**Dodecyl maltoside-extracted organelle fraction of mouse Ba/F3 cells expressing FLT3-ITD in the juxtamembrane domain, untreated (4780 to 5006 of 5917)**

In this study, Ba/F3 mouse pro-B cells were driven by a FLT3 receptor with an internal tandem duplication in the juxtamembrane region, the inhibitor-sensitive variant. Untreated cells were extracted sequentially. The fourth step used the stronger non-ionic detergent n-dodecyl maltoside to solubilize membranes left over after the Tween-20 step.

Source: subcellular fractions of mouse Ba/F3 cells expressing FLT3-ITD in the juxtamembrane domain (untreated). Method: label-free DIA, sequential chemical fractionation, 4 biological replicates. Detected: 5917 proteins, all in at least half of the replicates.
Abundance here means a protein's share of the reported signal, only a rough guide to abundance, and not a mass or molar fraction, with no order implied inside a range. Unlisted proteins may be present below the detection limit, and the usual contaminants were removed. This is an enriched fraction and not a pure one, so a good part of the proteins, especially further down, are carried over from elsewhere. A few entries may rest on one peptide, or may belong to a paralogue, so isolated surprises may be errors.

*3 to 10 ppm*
- 4931406C07Rik
- Aak1: annotated in: cell membrane and membrane
- Acap2: annotated in: endosome membrane and cell membrane
- Actb: annotated in: cytoplasm and cytoskeleton
- Adcy7: annotated in: membrane
- Adgra3: annotated in: membrane
- Adgrg5: annotated in: cell membrane
- Agtrap: annotated in: endoplasmic reticulum and Golgi
- Akt1: annotated in: cytoplasm and nucleus
- Anapc2
- Anapc7: annotated in: cytoplasm and cytoskeleton
- Ankrd6
- Ankzf1: annotated in: cytoplasm
- Anln: annotated in: nucleus and cytoplasm
- Ap5b1
- Arfgef1: annotated in: cytoplasm and perinuclear region
- Arfgef2: annotated in: cytoplasm and membrane
- Arhgap11a: annotated in: nucleus
- Arhgap26: annotated in: cell junction and focal adhesion
- Arid3a: annotated in: nucleus and cytoplasm
- Arih1: annotated in: cytoplasm and nucleus
- Arl6: annotated in: cell projection and cilium membrane
- Armc9: annotated in: cytoplasm and cytoskeleton
- Ascc2: annotated in: nucleus
- Ascc3: annotated in: nucleus and cytoplasm
- Atm: annotated in: nucleus and cytoplasmic vesicle
- Atpif1
- Bag4: annotated in: cytoplasm
- Baiap2: annotated in: cytoplasm and membrane
- Brd7: annotated in: nucleus and chromosome
- Bri3: annotated in: lysosome and cytoplasm
- Bud13: annotated in: nucleus
- Cacfd1: annotated in: cell membrane and vesicle
- Ccnh: annotated in: nucleus
- Cd151: annotated in: cell membrane
- Cdca2: annotated in: nucleus
- Cdk12: annotated in: nucleus
- Cdk7: annotated in: nucleus and cytoplasm
- Cdkn2aipnl
- Cela1: annotated in: secreted
- Chd1: annotated in: nucleus and cytoplasm
- Chd3
- Chd8: annotated in: nucleus
- Chmp1b1: annotated in: cytoplasm and cytosol
- Cmtr1: annotated in: nucleus
- Cript: annotated in: cytoplasm and synapse
- Cry1: annotated in: cytoplasm and nucleus
- Ctdspl2
- Cuedc2: annotated in: cytoplasm and nucleus
- Daam1: annotated in: cytoplasm and cytoskeleton
- Dcaf1: annotated in: cytoplasm and nucleus
- Dcun1d3: annotated in: cell membrane and cytoplasm
- Dcun1d5: annotated in: nucleus and cytoplasm
- Ddx20: annotated in: cytoplasm and nucleus
- Dna2: annotated in: nucleus and mitochondrion
- Dnajc17: annotated in: cytoplasm and nucleus
- Dnajc25: annotated in: membrane
- Dock5: annotated in: cytoplasm and cell membrane
- Dok1: annotated in: cytoplasm and nucleus
- Eef1a2: annotated in: endoplasmic reticulum
- Eef2k
- Eif2b2: annotated in: cytoplasm and cytosol
- Enah: annotated in: cytoplasm and cytoskeleton
- Epb41l5: annotated in: cytoplasm and cell junction
- Exoc5: annotated in: cytoplasm and midbody
- Exosc3: annotated in: cytoplasm and nucleus
- Exosc5: annotated in: nucleus and nucleolus
- Eya3: annotated in: cytoplasm and nucleus
- Fbxo38: annotated in: cytoplasm and cytosol
- Fes: annotated in: cytoplasm and cytosol
- Flcn: annotated in: lysosome and cytoplasm
- Gemin2: annotated in: nucleus and gem
- Gemin5: annotated in: nucleus and nucleoplasm
- Gins1: annotated in: nucleus and chromosome
- Gpatch4
- Gss
- Gtf2a1: annotated in: nucleus
- Gtf2e2: annotated in: nucleus
- H2-DMa: annotated in: late endosome membrane and lysosome
- Hdac3: annotated in: nucleus and chromosome
- Hjurp: annotated in: nucleus and nucleolus
- Hmg20a: annotated in: nucleus
- Hmgcr: annotated in: endoplasmic reticulum and peroxisome
- Homer1: annotated in: cytoplasm and postsynaptic density
- Hs1bp3
- Ift20: annotated in: Golgi and cytoplasm
- Inppl1: annotated in: cytoplasm and cytosol
- Isy1: annotated in: nucleus
- Itgae: annotated in: membrane
- Itpripl1: annotated in: cell membrane
- Itpripl2: annotated in: membrane
- Kcnq5: annotated in: cell membrane
- Kdm3a: annotated in: cytoplasm and nucleus
- Krit1: annotated in: cytoplasm and cytoskeleton
- Lama5: annotated in: secreted and extracellular space
- Lancl2: annotated in: nucleus and cytoplasm
- Larp1b
- Leprot: annotated in: Golgi and endosome membrane
- Lipe: annotated in: cell membrane and membrane
- Manbal: annotated in: membrane
- Map2k3
- Map7d1: annotated in: cytoplasm and cytoskeleton
- Mbp: annotated in: myelin membrane and cytoplasm
- Me1: annotated in: cytoplasm
- Med4: annotated in: nucleus
- Med9: annotated in: nucleus
- Mkrn2: annotated in: cytoplasm and nucleus
- Mms19: annotated in: nucleus and cytoplasm
- Mphosph6: annotated in: nucleus and nucleolus
- Mterf1a: annotated in: mitochondrion
- Mtmr9: annotated in: cytoplasm and cell projection
- Mycbp2: annotated in: nucleus and cell projection
- Naa25: annotated in: cytoplasm
- Ncapd3: annotated in: nucleus
- Ncapg2: annotated in: nucleus
- Ncf1: annotated in: cytoplasm and cytosol
- Nck1: annotated in: cytoplasm and endoplasmic reticulum
- Nck2: annotated in: cytoplasm and endoplasmic reticulum
- Nelfcd: annotated in: nucleus
- Nfatc2: annotated in: cytoplasm and nucleus
- Nfx1: annotated in: nucleus
- Nipa1: annotated in: cell membrane and early endosome
- Nob1: annotated in: nucleus
- Nol8: annotated in: nucleus and nucleolus
- Nop9
- Nsd3: annotated in: nucleus and chromosome
- Nsl1: annotated in: nucleus and chromosome
- Nudcd1: annotated in: cytoplasm and nucleus
- Orai2: annotated in: cell membrane
- Orc2: annotated in: nucleus
- Pabpc6
- Parp14: annotated in: nucleus and cytoplasm
- Pcyt1a: annotated in: cytoplasm and cytosol
- Pdlim1: annotated in: cytoplasm and cytoskeleton
- Pdrg1: annotated in: cytoplasm
- Pepd
- Pex11g: annotated in: peroxisome
- Phip: annotated in: nucleus
- Pih1d1: annotated in: nucleus
- Pik3cd: annotated in: cytoplasm
- Pik3ip1: annotated in: cell membrane
- Pikfyve: annotated in: endosome membrane and early endosome membrane
- Plcb3: annotated in: cytoplasm and membrane
- Plpp2: annotated in: membrane and cell membrane
- Plpp5: annotated in: cell membrane
- Pogz: annotated in: nucleus and chromosome
- Pola1: annotated in: nucleus and cytoplasm
- Pola2: annotated in: nucleus
- Ppp1r14b: annotated in: cytoplasm
- Prdm10: annotated in: nucleus
- Prex1: annotated in: cytoplasm and cytosol
- Prim2
- Ptgr1: annotated in: cytoplasm
- Ptp4a2: annotated in: cell membrane and early endosome
- Rab20: annotated in: cytoplasmic vesicle and phagosome
- Rabggta
- Rad51d: annotated in: nucleus and chromosome
- Ramp1: annotated in: cell membrane
- Rbm45: annotated in: cytoplasm and nucleus
- Rffl: annotated in: cytoplasm and cytosol
- Rgp1: annotated in: cytoplasm and cytosol
- Rhof: annotated in: cell membrane and cytoplasm
- Rlim: annotated in: nucleus
- Rnf169: annotated in: chromosome and nucleus
- Rnf170: annotated in: endoplasmic reticulum
- Rnf181
- Rnf220: annotated in: cytoplasm and nucleus
- Rock1: annotated in: cytoplasm and cytoskeleton
- Rps6kc1: annotated in: cytoplasm and membrane
- Runx3: annotated in: nucleus and cytoplasm
- Rxylt1: annotated in: Golgi
- S100a13: annotated in: cytoplasm and secreted
- Sapcd2: annotated in: cytoplasm and nucleus
- Sbno1: annotated in: nucleus
- Sh3kbp1: annotated in: cytoplasm and cytoskeleton
- Skiv2l
- Slc10a7: annotated in: cell membrane and endoplasmic reticulum
- Slc39a1: annotated in: cell membrane and endoplasmic reticulum
- Slc6a9: annotated in: cell membrane
- Slu7: annotated in: nucleus and cytoplasm
- Smarcd1: annotated in: nucleus
- Snrnp27: annotated in: nucleus
- Snx7: annotated in: early endosome membrane
- Sod1: annotated in: cytoplasm and nucleus
- Sp110: annotated in: nucleus
- Stag1: annotated in: nucleus and chromosome
- Stambpl1
- Swi5: annotated in: nucleus
- Taf3: annotated in: nucleus
- Tcf12: annotated in: nucleus
- Tdrd3: annotated in: cytoplasm and nucleus
- Tlcd1: annotated in: cell membrane
- Tmcc1: annotated in: endoplasmic reticulum
- Tmem18: annotated in: cytoplasm and nucleus
- Tmem51: annotated in: membrane
- Tmem62: annotated in: membrane
- Tnfrsf9: annotated in: cell membrane
- Top3b
- Tpcn2: annotated in: late endosome membrane and lysosome
- Tradd: annotated in: nucleus and cytoplasm
- Trappc5: annotated in: Golgi and endoplasmic reticulum
- Trim25: annotated in: cytoplasm and stress granule
- Trip10: annotated in: cytoplasm and cytoskeleton
- Trrap: annotated in: nucleus
- Tsen34: annotated in: nucleus and nucleolus
- Ttc9c
- Uba5: annotated in: cytoplasm and nucleus
- Ubash3b: annotated in: cytoplasm and nucleus
- Ube2z: annotated in: cytoplasm and nucleus
- Ubxn2b: annotated in: nucleus and cytoplasm
- Uros: annotated in: cytoplasm and cytosol
- Usp8: annotated in: cytoplasm and nucleus
- Utp6: annotated in: nucleus and nucleolus
- Vipr2: annotated in: cell membrane
- Wac: annotated in: nucleus
- Wdr3: annotated in: nucleus and nucleolus
- Wdr45b: annotated in: preautophagosomal structure and lysosome
- Wdr75: annotated in: nucleus and nucleolus
- Wdr81: annotated in: early endosome membrane and late endosome membrane
- Wdr92
- Wiz: annotated in: nucleus
- Yju2: annotated in: nucleus
- Zcchc10
- Zfand6: annotated in: cytoplasm
- Zmym2: annotated in: nucleus
- Znf598: annotated in: cytoplasm and cytosol
- Zyg11b